**Acute insulin-regulated phosphorylation in mouse 3T3-L1 adipocytes [1-193 of 1938]**

Mouse 3T3-L1 fibroblasts were differentiated into adipocytes, serum-starved, and stimulated with 100 nM insulin or vehicle for 10 minutes. Phosphopeptides were enriched from whole-cell digests and quantified label-free. In adipocytes insulin activates the PI3K–Akt pathway, which drives GLUT4 translocation to the cell surface and suppresses lipolysis, as well as mTORC1 and the Ras–ERK pathway.

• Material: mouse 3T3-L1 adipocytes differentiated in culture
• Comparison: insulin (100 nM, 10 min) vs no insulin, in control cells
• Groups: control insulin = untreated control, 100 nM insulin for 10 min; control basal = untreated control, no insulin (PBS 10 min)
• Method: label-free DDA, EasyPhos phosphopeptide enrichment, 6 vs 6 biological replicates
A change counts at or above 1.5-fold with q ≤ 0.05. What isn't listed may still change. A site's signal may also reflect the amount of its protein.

Of 16968 phosphorylation sites tested, 1552 were higher and 386 lower in “control insulin” than in “control basal”.

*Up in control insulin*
symbol	site	accession	fold change	replicates agreeing
Prrc2c	S904	Q3TLH4	510x	6/6
Ppp2r5b	T12	Q6PD28	140x	2/2
Raph1	S861	F2Z3U3	120x	6/6
Tbc1d5	S582	Q80XQ2	97x	6/6
Wdr33	S1213	Q8K4P0	95x	6/6
Rps6	S235	P62754	85x	6/6
Plekhm1	S433	Q7TSI1	83x	6/6
Tacc2	T521	Q9JJG0	82x	6/6
Rps6ka1	S358	P18653	70x	6/6
Tbc1d4	S758	Q8BYJ6	62x	5/5
Irs1	Y935	P35569	55x	6/6
Mapk3	T208	Q63844	51x	6/6
Tnks1bp1	T1025	P58871	49x	6/6
Gapvd1	S1017	Q6PAR5	45x	6/6
Dmtn	S28	Q9WV69	43x	4/4
Rps6	S240	P62754	43x	6/6
Phip	S674	Q8VDD9	41x	5/5
Lrrc8d	S251	Q8BGR2	39x	4/4
Rps6	S236	P62754	39x	6/6
Mapk3	T203	Q63844	39x	6/6
Numa1	S1974	E9Q7G0	38x	6/6
Pde3b	S536	Q61409	38x	6/6
Tpr	T2201	F6ZDS4	38x	6/6
Mapk1	T183	P63085	38x	6/6
Mapk1	T188	P63085	38x	6/6
Tbc1d4	S761	Q8BYJ6	37x	6/6
Plekhg3	S1136	Q4VAC9	36x	6/6
Bltp3a	S430	B2KF50	36x	6/6
Eif4ebp2	T70	P70445	36x	6/6
Tbc1d4	T759	Q8BYJ6	36x	6/6
Irs1	S632	P35569	36x	6/6
Zdhhc5	S395	Q8VDZ4	33x	6/6
Mrtfb	S66	P59759	32x	6/6
Raph1	S858	F2Z3U3	32x	6/6
Tbc1d5	S563	Q80XQ2	32x	6/6
Ulk1	S614	O70405	31x	6/6
Numa1	S1973	E9Q7G0	31x	2/2
Pde3b	S474	Q61409	30x	6/6
Tbc1d4	S324	Q8BYJ6	29x	6/6
Sfr1	S141	Q8BP27	29x	6/6
Afdn	S1795	Q9QZQ1	29x	6/6
Tex2	S269	Q6ZPJ0	28x	6/6
Khdrbs1	T61	Q60749	27x	5/5
Pdcd4	S76	Q61823	27x	6/6
Dock11	S1267	A2AF47	27x	3/3
Mapk3	Y205	Q63844	25x	6/6
Mapk1	Y185	P63085	25x	6/6
Pde3b	S421	Q61409	25x	6/6
Herc1	S1406	E9PZP8	24x	6/6
Ubap1	S146	Q8BH48	23x	6/6
Pkn2	S305	Q8BWW9	23x	5/5
Tnks1bp1	S1024	P58871	22x	6/6
Cmtm4	T208	Q8CJ61	22x	6/6
Sos1	S1215	Q62245	22x	6/6
Plin3	S245	Q9DBG5	22x	6/6
Rab3d	S10	P35276	22x	6/6
Irs2	T1189	P81122	21x	5/5
Prkag2	S135	Q91WG5	20x	6/6
Sin3a	S431	Q60520	20x	6/6
Rgcc	T111	Q9DBX1	20x	5/5
Lnpk	S194	Q7TQ95	19x	6/6
Cttnbp2nl	S562	Q99LJ0	19x	6/6
Rps6ka3	S375	P18654	19x	6/6
Spag7	S219	Q7TNE3	19x	6/6

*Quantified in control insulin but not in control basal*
gene name	residue	protein id	replicates detected
Map2k1	S298	P31938	6/6
Wipf2	S267	Q6PEV3	6/6
Ppp2r5b	S20	Q6PD28	6/6
Igf1r	Y1163	Q60751	6/6
Ppp2r5b	S16	Q6PD28	6/6
Irs2	S675	P81122	5/6
Mprip	T295	P97434	5/6
Frs2	T138	Q8C180	6/6
Irs1	S302	P35569	6/6
Mavs	S152	Q8VCF0	5/6
Crtc2	S457	Q3U182	5/6
Tns1	S575	E9Q0S6	6/6
Irs1	S268	P35569	6/6
Zzef1	T1519	Q5SSH7	5/6
Akap11	S434	E9Q774	6/6
Scrib	S821	Q80U72	5/6
Zfyve16	S927	Q80U44	6/6
Irs1	S136	P35569	6/6
Arhgef18	S1359	Q6P9R4	6/6
Plin4	S1136	O88492	6/6
Mpdz	S1588	Q8VBX6	5/6
Arhgap24	S624	Q8C4V1	5/6
Ankrd50	S177	A6H6J9	6/6
Irs1	S135	P35569	6/6
Fam114a2	S119	Q8VE88	6/6
Usp10	S223	P52479	6/6
Dync1li2	S203	Q6PDL0	5/6
Irs2	S976	P81122	6/6
Sos1	S1213	Q62245	6/6
Dennd1a	S538	Q8K382	5/6
Nrbf2	S112	Q8VCQ3	5/6
Yap1	S352	P46938	6/6
Akt1	T479	P31750	5/6
Rad23a	S140	P54726	5/6
Jpt2	S97	Q6PGH2	6/6
Tlnrd1	S15	Q9ERE8	6/6
Pom121	S588	Q8K3Z9	6/6
Ist1	Y245	Q9CX00	6/6
Znf609	S467	Q8BZ47	6/6
Anks1a	S461	P59672	6/6
Sos1	T1208	Q62245	6/6
Plekhm1	S283	Q7TSI1	5/6
Ulk1	S538	O70405	6/6
Cux1	S1210 and/or S1211	P53564	6/6
Camsap2	T839	Q8C1B1	5/6
Itgb1bp1	S13	O35671	6/6
Sgtb	S297	Q8VD33	6/6
Mier1	S120	Q5UAK0	5/6
Prkag2	S69	Q91WG5	5/6
Sbno1	S812	Q689Z5	5/6
Rtn4	T156	Q99P72	5/6
Wiz	S1347	O88286	6/6
Myo5a	S1650	Q99104	6/6
Acly	S457	Q91V92	6/6
Rbfox2	T65	Q8BP71	5/6
Tax1bp3	S2	Q9DBG9	6/6
Irs2	S1163	P81122	6/6
Tlnrd1	T10	Q9ERE8	6/6
Hbp1	S380	Q8R316	6/6
Akt2	S476	Q60823	5/6
Ubr4	S362	A2AN08	6/6
Tpr	T2184	F6ZDS4	6/6
Ddx17	S492	Q501J6	6/6
Tnks1bp1	S692	P58871	6/6
Phf21a	T453	Q6ZPK0	5/6

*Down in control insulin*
gene	residue	accession	fold change	replicates agreeing
Wrn	S1049	O09053	20x	2/2
Sh3pxd2a	S808	O89032	18x	3/3
Taf9	S155	Q8VI33	12x	3/3
Tcea1	S96	P10711	11x	6/6
Lpin1	S468	Q91ZP3	11x	2/2
Ube4b	S86	Q9ES00	9.8x	6/6
Dcst2	S554	A0A140LIJ0	9.8x	4/4
Plekhm1	S291	Q7TSI1	9.6x	2/2
Tcea1	S97	P10711	9.1x	6/6
Arid4a	S147	F8VPQ2	9x	2/2
Taf9	S154	Q8VI33	8.2x	3/3
Prkag2	T142	Q91WG5	7.6x	2/2
Rb1cc1	S1366	Q9ESK9	7.5x	5/5
Ranbp2	S2330	Q9ERU9	7.3x	6/6
Nav3	S1193	Q80TN7	6.7x	6/6
Fkbp15	S317	Q6P9Q6	6.6x	6/6
Phka2	S729	Q8BWJ3	6.4x	6/6
Ebf2	S455	O08792	6.2x	5/5
MGI:1921461	T971	Q3TEI4	6.1x	6/6
Cdc42bpb	S1688	Q7TT50	6.1x	6/6
Ttc7b	S673	E9Q6P5	5.8x	3/3
P33monox	S174	Q9DBN4	5.5x	5/5
Tent4b	S57	Q68ED3	5.4x	4/4
F11r	S285	O88792	5.3x	4/4
Tns2	T1007	Q8CGB6	5.3x	2/2
Tns2	T1008	Q8CGB6	5.3x	2/2
Sorbs1	T1207	Q62417	5.3x	6/6
Scarf2	T712	P59222	5.2x	4/4
Gas2l1	S489	Q8JZP9	5.2x	2/2
Cdc42bpa	S1693	Q3UU96	5.2x	3/3
Tbc1d15	S203	Q9CXF4	5.1x	6/6
Map2	Y1613	P20357	5x	2/2
Sh2b2	S584	Q9JID9	4.9x	3/3
Patl1	T178	Q3TC46	4.8x	2/2
Arpp19	S104	P56212	4.6x	6/6
Fcho2	S528	Q3UQN2	4.6x	4/4
Kdm5c	S896	P41230	4.6x	6/6
Caskin2	T925	Q8VHK1	4.6x	4/4
Inpp5f	S829	Q8CDA1	4.6x	5/5
Afap1	S665	Q80YS6	4.6x	2/2
Lrch4	S21	Q921G6	4.6x	6/6
Plin1	S410	Q8CGN5	4.6x	6/6
Slc23a2	T75	Q9EPR4	4.6x	2/2
Fkbp15	S319	Q6P9Q6	4.5x	4/4
Map4k3	S422	Q99JP0	4.5x	3/3
Depdc5	S1043	P61460	4.5x	2/2
Kdm5c	S893	P41230	4.5x	5/5
Srrm2	S559	Q8BTI8	4.4x	5/5
Eif4g1	S1081	Q6NZJ6	4.4x	6/6
Scaper	T1076	F8VQ70	4.3x	3/3
Vamp3	S10	P63024	4.3x	3/3
Cep170	Y1227	Q6A065	4.3x	6/6
Rrbp1	S187	Q99PL5	4.2x	6/6
Cic	S2284	Q924A2	4.2x	2/2
Plin1	S126	Q8CGN5	4.2x	2/2
Acacb	S182	E9Q4Z2	4.2x	5/5
Prrc2a	Y1092	Q7TSC1	4.2x	4/4
Abcf1	S103	Q6P542	4.2x	6/6
Lrrfip1	S84	Q3UZ39	4.1x	5/5
P33monox	S183	Q9DBN4	4.1x	6/6
Irf2bpl	T203	Q8K3X4	4.1x	6/6
Irf2bpl	S204	Q8K3X4	4.1x	6/6
Palm	T141 and/or T145	Q9Z0P4	4x	6/6
Sun2	Y11	Q8BJS4	4x	4/4

The increases include core insulin signalling: the Akt hydrophobic-motif site S473, tyrosine and serine sites on IRS1 and IRS2, the Rab-GAP Tbc1d4 (AS160), the phosphodiesterase Pde3b, ribosomal protein S6 and 4E-BP2 downstream of mTORC1, and the activation-loop sites of ERK1/2. Increases far outnumber decreases.